== Glycine max Uncharacterized protein (GLYMA_19G259800) [K7N0E2] ==

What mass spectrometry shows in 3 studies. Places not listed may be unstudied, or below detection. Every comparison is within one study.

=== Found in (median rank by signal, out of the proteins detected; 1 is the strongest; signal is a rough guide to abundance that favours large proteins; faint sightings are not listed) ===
• alternative protein food: #340 of 4300 (1 study)
• leaf: #690 of 7200 (1 study)
• tofu: #510 of 1300 (1 study)